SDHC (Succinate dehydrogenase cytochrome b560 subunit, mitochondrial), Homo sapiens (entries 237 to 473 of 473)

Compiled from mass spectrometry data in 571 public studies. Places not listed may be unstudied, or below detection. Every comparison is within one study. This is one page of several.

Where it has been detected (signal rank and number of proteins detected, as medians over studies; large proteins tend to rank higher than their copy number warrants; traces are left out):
• Calu-3 cells — rank 3500 of 7400 (2 studies, 2700 to 4200)
• premotor cortex — rank 2500 of 3700 (1 study)
• Ewing sarcoma xenograft tumors (Homo sapiens with Mus musculus) — rank 3000 of 5600 (1 study)
• LM3 cells — rank 3000 of 5300 (1 study)
• aortic endothelial cells — rank 3200 of 6100 (2 studies, 2400 to 4000)
• acute myeloid leukemia cells — rank 2700 of 4300 (1 study)
• umbilical vein endothelial cells — rank 3100 of 5600 (2 studies, 2800 to 3300)
• PNT1A cells — rank 3000 of 5300 (1 study)
• A549 cells (Homo sapiens with Severe acute respiratory syndrome coronavirus 2) — rank 3000 of 5500 (2 studies, 2500 to 3600)
• NB1 cells — rank 3800 of 8300 (2 studies, 3200 to 4300)
• pancreatic islets — rank 3400 of 6900 (1 study)
• esophagus — rank 3200 of 6000 (1 study)
• DKFZ-BT40 cells — rank 3100 of 5600 (1 study)
• exocrine pancreas parenchyma — rank 3200 of 5900 (1 study)
• RKO cells — rank 3400 of 6700 (2 studies, 3200 to 3600)
• A375R cells — rank 3100 of 5600 (1 study)
• cholangiocytes — rank 3600 of 7500 (1 study)
• meibomian gland carcinoma cells — rank 2600 of 3800 (1 study)
• HPAC cells — rank 3300 of 6100 (1 study)
• EGI-1 cells — rank 3200 of 5800 (1 study)
• peripheral blood leukocytes — rank 2700 of 4100 (1 study)
• MCF7 and T47D cells — rank 3600 of 7400 (1 study)
• N/TERT keratinocytes — rank 2900 of 4700 (1 study)
• NB4 cells — rank 3300 of 6000 (1 study)
• dermal fibroblasts — rank 3300 of 6100 (4 studies, 2500 to 4500)
• THP-1 cells (Homo sapiens with Semliki Forest virus) — rank 3000 of 4900 (1 study)
• lentoid bodies — rank 4000 of 8700 (1 study)
• pancreatic tumor — rank 3800 of 7600 (1 study)
• hippocampus — rank 2800 of 4200 (1 study)
• HPAF-II cells — rank 3000 of 4900 (1 study)
• A549 cells (Homo sapiens with Simian adenovirus Y25 with Severe acute respiratory syndrome coronavirus 2) — rank 3500 of 6400 (1 study)
• AMO-1 cells — rank 3100 of 5300 (1 study)
• VCaP cells — rank 3500 of 6300 (2 studies, 2300 to 4600)
• synovial fibroblasts — rank 3400 of 6000 (1 study)
• WM239A cells — rank 3700 of 7200 (1 study)
• A549 cells (Homo sapiens with Human adenovirus C serotype 5) — rank 3300 of 5600 (1 study)
• SK-MEL-2 cells — rank 3500 of 6600 (1 study)
• KG-1a cells — rank 3400 of 6000 (1 study)
• AGS cells — rank 3500 of 6500 (2 studies, 3500 to 3600)
• dentate gyrus — rank 3100 of 4900 (1 study)
• GAMG cells — rank 3700 of 7000 (2 studies, 3600 to 3800)
• KM12 cells — rank 3600 of 6700 (1 study)
• OCI-AML5 cells — rank 3400 of 5900 (1 study)
• OVCAR-3 cells — rank 4100 of 8700 (2 studies, 2200 to 6100)
• BT-474 cells — rank 3900 of 7700 (2 studies, 3500 to 4300)
• SIG-M5 cells — rank 3400 of 5800 (1 study)
• CaOV3 cells — rank 3200 of 5000 (1 study)
• HUVEC — rank 3600 of 6500 (3 studies, 2900 to 4200)
• JHOC-5 cells — rank 3200 of 5100 (1 study)
• skin — rank 3200 of 5200 (1 study)
• HPNE cells — rank 3200 of 4900 (1 study)
• skin tumor — rank 3600 of 6500 (1 study)
• SKM-1 cells — rank 3500 of 6000 (1 study)
• U2OS cells — rank 3700 of 6700 (8 studies, middle half 3000 to 4200)
• THP-1 cells — rank 3500 of 5900 (4 studies, 2300 to 3600)
• MM1 cells — rank 3500 of 5900 (3 studies, 1300 to 4000)
• neural stem cells — rank 4200 of 8400 (2 studies, 3700 to 4600)
• KG-1 cells — rank 3500 of 6000 (1 study)
• fibroblasts (Homo sapiens with Human betaherpesvirus 5) — rank 3800 of 6900 (1 study)
• memory T cells — rank 3400 of 5500 (1 study)
• Jurkat cells — rank 3700 of 6500 (5 studies, 2500 to 4300)
• LS1034 cells — rank 4100 of 7900 (1 study)
• iPSC-derived endothelial cells — rank 3800 of 6700 (1 study)
• endothelial colony forming cells — rank 4200 of 8300 (1 study)
• U251 cells — rank 3800 of 6600 (2 studies, 3700 to 3800)
• OCI-AML2 cells — rank 3600 of 6100 (1 study)
• ML-2 cells — rank 3500 of 5800 (1 study)
• MDA-MB-468 cells — rank 3500 of 5600 (3 studies, 1400 to 4400)
• A549 cells (Homo sapiens with Influenza A virus) — rank 4300 of 8600 (3 studies, 3400 to 4800)
• PL-21 cells — rank 3600 of 5700 (1 study)
• EOL-1 cells — rank 3600 of 5900 (1 study)
• HBEC3-KT cells — rank 3200 of 4600 (1 study)
• SH-SY5Y cells — rank 4100 of 7500 (5 studies, 2700 to 5100)
• MM6 cells — rank 3600 of 5900 (1 study)
• IMR-90 cells — rank 4100 of 7500 (1 study)
• KURAMOCHI cells — rank 3400 of 5100 (1 study)
• cultured breast cell line — rank 4000 of 6900 (1 study)
• Huh7 cells (Homo sapiens with MERS coronavirus) — rank 4000 of 6900 (1 study)
• telencephalic organoids — rank 3700 of 5900 (1 study)
• cardiac organoids — rank 3500 of 5200 (2 studies, 2700 to 4300)
• glioblastoma cells — rank 4500 of 8700 (2 studies, 4300 to 4700)
• lung — rank 4100 of 7300 (2 studies, 3500 to 4800)
• T cells — rank 3500 of 5100 (3 studies, 1500 to 3500)
• induced neurons — rank 4200 of 7600 (3 studies, 3800 to 4400)
• NCI-H292 cells — rank 3800 of 6000 (1 study)
• HEL92.1.7 cells — rank 3700 of 5800 (1 study)
• medulloblastoma — rank 4100 of 7200 (1 study)
• LM2 cells — rank 4200 of 7400 (1 study)
• induced pluripotent stem cells — rank 4300 of 7900 (8 studies, middle half 3000 to 4600)
• blood outgrowth endothelial cells — rank 4500 of 8300 (1 study)
• ME-1 cells — rank 3700 of 5800 (1 study)
• SD-1 cells — rank 3700 of 5700 (1 study)
• UM-UC-3 cells — rank 3500 of 5200 (1 study)
• KYSE-270 cells — rank 4500 of 8300 (1 study)
• SUM159PT cells — rank 3700 of 5600 (3 studies, 2200 to 4200)
• PLB-985 cells — rank 3800 of 5900 (1 study)
• OECM-1 cells — rank 4100 of 6700 (1 study)
• lung tumor — rank 3900 of 5900 (2 studies, 3200 to 4500)
• Mono-Mac-6 cells — rank 3900 of 6000 (1 study)
• H441 cells — rank 4500 of 7700 (2 studies, 4200 to 4800)
• trophectoderm-like cells — rank 4800 of 8600 (1 study)
• cancer-associated fibroblasts — rank 4200 of 6700 (2 studies, 3600 to 4800)
• colon organoids — rank 4500 of 7400 (1 study)
• embryoid bodies — rank 5100 of 9500 (1 study)
• MRC-5 cells (Homo sapiens with Simian adenovirus Y25 with Severe acute respiratory syndrome coronavirus 2) — rank 4000 of 5900 (1 study)
• D283 Med cells — rank 5100 of 9600 (1 study)
• iPSC-derived dopaminergic neurons — rank 4900 of 8800 (1 study)
• MRC-5 cells — rank 4100 of 5900 (1 study)
• U-937 cells — rank 4300 of 6500 (2 studies, 3700 to 5000)
• HEK293 Flp-In cells — rank 5000 of 8400 (1 study)
• cervical squamous cell carcinoma cells — rank 4400 of 6300 (1 study)
• TEX cells — rank 4500 of 6800 (1 study)
• fibroblasts (Homo sapiens with Murine respirovirus) — rank 4800 of 7300 (1 study)
• skin organoid epidermis — rank 4700 of 7100 (1 study)
• NCI-H929 cells — rank 5300 of 8500 (1 study)
• GSC456 glioblastoma stem cells — rank 4800 of 7000 (1 study)
• SW1463 cells — rank 5300 of 8600 (1 study)
• renal proximal tubular epithelial cells (Homo sapiens with BK polyomavirus) — rank 5000 of 7500 (1 study)
• N/TERT-1 keratinocytes — rank 4800 of 6900 (1 study)
• SU.86.86 cells — rank 5200 of 7900 (1 study)
• KBM-7 cells — rank 5100 of 7500 (1 study)
• mammary xenograft tumor (Homo sapiens with Mus musculus) — rank 5300 of 8100 (1 study)
• kidney tubular epithelial cells — rank 5700 of 9200 (1 study)
• iPSC-derived neuronal cells — rank 5200 of 7600 (1 study)
• iPSC-derived neural cells — rank 5400 of 8300 (1 study)
• iPSC-derived retinal pigment epithelium — rank 5200 of 7600 (1 study)
• renal proximal tubular epithelial cells — rank 5200 of 7500 (1 study)
• ARPE-19 cells — rank 5500 of 8300 (1 study)

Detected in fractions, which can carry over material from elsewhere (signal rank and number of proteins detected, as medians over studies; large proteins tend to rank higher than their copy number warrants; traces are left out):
• SK-N-AS cells, plasma membrane — rank 190 of 4400 (1 study)
• HEK293T cells, mitochondria — rank 200 of 2900 (1 study)
• cerebral cortex, sarkosyl-insoluble fraction — rank 230 of 1800 (1 study)
• kidney tubulointerstitium, cellular fraction — rank 370 of 2000 (1 study)
• SK-N-BE(2)-C cells, plasma membrane — rank 580 of 4900 (1 study)
• P493-6 cells, membranes — rank 440 of 2700 (1 study)
• glomerulus, cellular fraction — rank 430 of 2300 (1 study)
• HEK293 cells, mitochondria — rank 730 of 5200 (2 studies, 570 to 890)
• liver, low-speed pellet — rank 640 of 3600 (1 study)
• neuroblastoma xenograft, plasma membrane — rank 760 of 4500 (1 study)
• U2OS cells, mitochondria-enriched membranes — rank 770 of 3900 (1 study)
• myeloma plasma cells, cell surface — rank 570 of 2000 (1 study)
• liver, microsomes — rank 800 of 3800 (1 study)
• lung adenocarcinoma cell lines, membranes — rank 610 of 2200 (1 study)
• NLF cells, plasma membrane — rank 1100 of 4300 (1 study)
• angular gyrus, Sarkosyl-soluble fraction — rank 1100 of 4000 (1 study)
• U2OS cells, mitochondrial membranes — rank 1000 of 3600 (1 study)
• cerebral cortex, microvessels — rank 1400 of 6100 (1 study)
• iPSC-derived cardiac fibroblast matrix, decellularized extracellular matrix — rank 1700 of 5700 (1 study)

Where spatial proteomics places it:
• mitochondrion — NCI-H1975 cells, NCI-H2009 cells, NCI-H727 cells, Flp-In 293 cells, MRC-5 cells, fibroblasts, liver, HEK293 cells, SGBS adipocytes, A549 cells

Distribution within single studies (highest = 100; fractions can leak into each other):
• SK-BR-3 cells 100, HCC1569 cells 92, HCC1187 cells 79, HCC70 cells 77, down to HCC1954 cells 50
• hepatocytes 100, Kupffer cells 24, liver sinusoidal endothelial cells 5, hepatic stellate cells 5
• SET-2 cells 100, OCI-AML3 cells 80, HL-60 cells 66, RS4;11 cells 63, down to MM1 cells 23
• MIA PaCa-2 cells 100, HPAC cells 89, Panc 10.05 cells 45, AsPC-1 cells 30, down to SW1990 cells 6
• MOLM-16 cells 100, K562 cells 72, NOMO-1 cells 28
• fractions of MDA-MB-231 cells: motile vesicles 100, blebbisomes 77, large extracellular vesicles 30

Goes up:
• adipogenic differentiation (14 days) vs undifferentiated [human bone marrow-derived mesenchymal stromal cells expanded in culture]: 2.6× (n=5)
• alpha variant SARS-CoV-2 (7 days) vs not infected [human Calu-3 lung adenocarcinoma cells]: 1.4× (n=3)
• differentiated cells vs stem cells [differentiated epithelial cells of human colon organoids grown in vitro vs stem cells of human colon organoids grown in vitro]: 1.6× (n=3)
• rosiglitazone vs solvent control [adipocytes differentiated in culture from stromal vascular fraction cells of human subcutaneous adipose tissue]: 8.7× (n=7)
• MFN2-FLAG re-expression vs MFN2 knockout [human HEK293 cells]: 1.5× (n=5)
• hypoxia (1% O2, 1 week) vs normoxia (21% O2) [human HEK293 wild-type cells]: 1.6× (n=3)
• CerS6-Flag transfection vs empty vector [human HEK293T cells]: 1.5× (n=4)
• serum-free substitute vs fetal bovine serum at seeding, 2 weeks culture [3D spheroids of primary human hepatocytes]: 3.1× (n=4)
• follistatin vs untreated [human embryonic stem cell-derived skeletal muscle myotubes (GENEA016 line) differentiated in culture]: 2.6× (n=3)
• Torin2 (24 h) vs DMSO [human HMC3 microglial cells]: 2.3× (n=3)
• PHD2 and GSTP1 double knockout vs control [human HT29 colorectal cancer cells]: 1.5× (n=3)
• replicative senescent vs proliferative, both ATP-supplemented [NP-40-insoluble fraction of human IMR90 lung fibroblasts]: 1.8× (n=4)
• replicative senescent vs proliferative [total lysate of human IMR90 lung fibroblasts]: 1.8× (n=4)
• replicative senescent vs proliferative cells [human IMR90 lung fibroblasts]: 1.5× (n=4)
• day 4 vs day 0 of neuronal differentiation [H9 human embryonic stem cells differentiating into induced neurons by NGN2 induction]: 1.4× (n=2)
• day 60 vs day 5 of maturation, wild type [human iPSC-derived cardiomyocytes]: 2.9× (n=3)
• day 60 vs day 5 of maturation, cTnC D65A mutant [human iPSC-derived cardiomyocytes]: 8× (n=3)
• basal-out suspension culture vs Matrigel culture, both in differentiation medium for 6 days [human jejunal enteroids derived from adult stem cells]: 3.2× (n=4)
• RNF19B activation vs non-targeting control, both after CTL019 CAR-T cells [human JeKo-1 mantle cell lymphoma cells with CRISPR activation]: 1.9× (n=3)
• PMA vs untreated, in SNORD127-inactivated cells [human K562 cells with SNORD127 gene inactivated]: 2.7× (n=3)
• PMA vs untreated, in SNORD91A-inactivated cells [human K562 cells with SNORD91A gene inactivated]: 2.3× (n=4)
• imatinib-resistant ImR vs parental K562, both drug-free [human K562 chronic myeloid leukemia cells and their imatinib-resistant derivative ImR]: 1.7× (n=4)
• hepatocellular carcinoma vs intrahepatic cholangiocarcinoma on normal liver [fresh-frozen tumour tissue from patients with liver or bile duct cancers]: 3.4× (n=6)
• compound T (48 h) vs DMSO [human LNCaP cells]: 1.5× (n=3)
• 3T3-L1A-derived extracellular vesicles (2 µg/ml, 48 h) vs untreated [human MCF-7 breast cancer cells]: 2.3× (n=9)
• RMC-7977 (168 h) vs DMSO [human PANC-1 pancreatic cancer cells]: 1.8× (n=3)
• 5 uM brequinar (24 h) vs DMSO [human PaTu-8988T pancreatic cancer cells]: 1.6× (n=3)
• differentiation for 10 days vs undifferentiated, wild type [human SH-SY5Y neuroblastoma cells]: 2.2× (n=3)
• long-term endurance training vs untrained, in men [vastus lateralis skeletal muscle of adult men]: 1.3× (n=9)
• 3D culture vs 2D culture [human SK-HEP-1 hepatocellular carcinoma cells]: 1.9× (n=4)
• hypoxia vs normoxia, both at pH 7.4 [human SW1222 colorectal cancer cells]: 2.1× (n=3)
• PMA-differentiated M0 macrophages vs undifferentiated THP-1 monocytes [PMA-differentiated human THP-1 macrophages vs human THP-1 cells]: 2× (n=3)
• TA shRNA knockdown vs no knockdown, both with doxycycline for 9 days [human WaGa Merkel cell carcinoma cells]: 1.8× (n=3)

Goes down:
• riboflavin-deficient vs 1 µM riboflavin medium, 96 h [human A375 melanoma cells]: 2.6× (n=5)
• riboflavin-deficient vs 1 µM riboflavin medium, 144 h [human A375 melanoma cells]: 2× (n=5)
• cisplatin vs dimethylformamide vehicle [human A549 lung carcinoma cells]: 1.6× (n=5)
• TGS1 knockdown vs control shRNA [human acute myeloid leukaemia cells]: 3.2× (n=3)
• 100 µM paraquat (24 h) vs untreated [primary human brain microvascular endothelial cells expanded in culture]: 3.6× (n=3)
• SARS-CoV-2 infection (24 h) vs mock [human Calu-3 cells]: 1.3× (n=3)
• colorectal adenocarcinoma vs matched benign colonic mucosa [colorectal adenocarcinoma tissue of colorectal cancer patients vs colonic mucosa of colorectal cancer patients]: 1.5× (n=15)
• cysteine vs untreated [human cultured cells]: 1.8× (n=3)
• chloroquine vs untreated [human Hap1 cells]: 1.5× (n=2)
• MFN2 knockout vs wild type [human HEK293 cells]: 1.5× (n=5)
• COX6B1 knockout vs wild type [human HEK293 cells]: 1.5× (n=3)
• SDHA knockout vs control [human HEK293 cells]: 4.8× (n=3)
• 14 days on 2D polystyrene vs day 0 [CD34-positive hematopoietic stem cells from mobilized peripheral blood of healthy donors, expanded in vitro]: 2.2× (n=4)
• HNF4A DNA-binding domain deletion vs wild type, at day 9 [hepatic progenitor cells (day 9 of differentiation) derived from human embryonic stem cells]: 2.7× (n=4)
• HNF4A DNA-binding domain deletion vs wild type, at day 16 [immature hepatocytes (day 16 of differentiation) derived from human embryonic stem cells]: 7.5× (n=4)
• PRMT6 knockout vs none, both in JMJD5 knockout cells [human HepG2 cells]: 1.7× (n=3)
• elesclomol with CuCl2 vs vehicle (DMSO) [human HT-1080 fibrosarcoma cells]: 1.5× (n=3)
• diabetic kidney disease vs non-diseased kidney [formalin-fixed paraffin-embedded kidney explant tissue from humans]: 2.8× (n=5)
• day 34 vs day 22 of differentiation [kidney organoids differentiated from human induced pluripotent stem cells]: 1.5× (n=3)
• hepatocellular carcinoma tumor vs adjacent non-tumor tissue [liver tissue from patients with hepatocellular carcinoma]: 2.5× (n=124)
• lymphocyte-rich hepatocellular carcinoma vs adjacent normal tissue [formalin-fixed paraffin-embedded liver tissue from patients with hepatocellular carcinoma]: 2.4× (n=13)
• CL1-5 cell line vs CL1-0 cell line [membrane proteins from human lung adenocarcinoma cell lines]: 1.5× (n=3)
• TGF-β1 (10 days) vs untreated [human MCF10A cells]: 1.6× (n=2)
• long-term estrogen-deprived (LTED) vs parental, both serum-starved and unstimulated [human MCF7 breast cancer cells]: 2.6× (n=3)
• long-term estrogen-deprived (LTED) cells in their own estrogen-free medium vs parental cells in normal medium [human MCF7 breast cancer cells]: 1.9× (n=3)
• long-term estrogen deprivation vs parental regular medium [human MCF7 breast cancer cells]: 1.6× (n=3)
• ALAS1 sgRNA vs scrambled sgRNA, 6 days after doxycycline [human OCI-AML3 acute myeloid leukemia cells with doxycycline-induced sgRNA expression]: 1.6× (n=4)
• EZH2 inhibitor vs DMSO [human OCI-Ly18 diffuse large B cell lymphoma cells]: 1.8× (n=4)
• pancreatic ductal adenocarcinoma vs normal [formalin-fixed paraffin-embedded pancreas tissue from people]: 1.7× (n=9)
• long-term zinc treatment vs untreated [human PC-3 prostate cancer cells]: 1.6× (n=3)
• PC3 prostate cancer cells vs benign RWPE-1 cells, both in MEM [human PC3 prostate cancer cells vs human RWPE-1 benign prostate epithelial cells]: 1.9× (n=3)
• olaparib plus abiraterone (24 h) vs untreated [patient-derived organoids from metastatic prostate cancer (line B110L)]: 2.2× (n=2)
• olaparib plus abiraterone vs olaparib alone (24 h) [patient-derived organoids from metastatic prostate cancer (line B110L)]: 2.2× (n=2)
• day 8 vs day 0 of neuronal induction, 2D culture [human ReNcell neural stem cells differentiated into neurons]: 1.9× (n=2)
• day 18 vs day 0 of neuronal induction, 2D culture [human ReNcell neural stem cells differentiated into neurons]: 1.8× (n=2)
• VZV infection (30 h) vs uninfected [human SK-N-BE2 neuroblastoma cells]: 1.6× (n=4)
• MPP8 knockout vs non-targeting control [human SK-N-BE2 neuroblastoma cells expressing Cas9]: 2.4× (n=3)
• 500 nM decitabine vs untreated [human SKOV3-IP1 ovarian cancer cells]: quantified only in control (n=3)
• EZH2 inhibitor vs DMSO [human SU-DHL-6 diffuse large B cell lymphoma cells]: 1.6× (n=4)
• DOT1L inhibitor plus EZH2 inhibitor vs DMSO [human SU-DHL-6 diffuse large B cell lymphoma cells]: 2.3× (n=4)
• TBXT-inhibiting DARPin D4 vs control DARPin E3_5, both with IGFBP3 knockout [human UM-Chor1 chordoma cells expressing Cas9]: 2.7× (n=3)

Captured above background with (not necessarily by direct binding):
• NDUFA9 pull-down vs mitochondrial-targeted control, empty vector, DMSO [streptavidin pull-downs of mitochondrial fractions from human cultured cells expressing TurboID (BF) fusions]: 2.4× (n=3)
• FLAG-USP19 pull-down vs FLAG-MXRA8 pull-down [anti-FLAG pull-downs from human HEK293T cells]: 2.6× (n=4)

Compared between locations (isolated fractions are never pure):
• density fraction 7 (mitochondria-enriched EVs) vs fraction 4 (endo-lysosomal-enriched EVs) [extracellular vesicles isolated by density gradient from postmortem brain tissue of individuals with Alzheimer's disease]: 6.1× higher (n=8)
• density fraction 8 vs fraction 1 [extracellular vesicles isolated by density gradient from postmortem brain tissue of individuals with Alzheimer's disease]: 12× higher (n=5)
• membrane/organelle fraction vs cytosol, resting cells [Homo sapiens CD4+ T cells]: 6.5× higher (n=3)
• hepatic stellate cells vs hepatocytes [Homo sapiens]: 18× lower (n=3)
• liver sinusoidal endothelial cells vs hepatocytes [Homo sapiens]: 19× lower (n=3)
• MoVes vs small EVs [extracellular vesicles from human MDA-MB-231 breast cancer cells]: quantified only in MoVes (n=3)
• nucleus vs whole cell input [human neural stem cells]: 1.5× lower (n=4)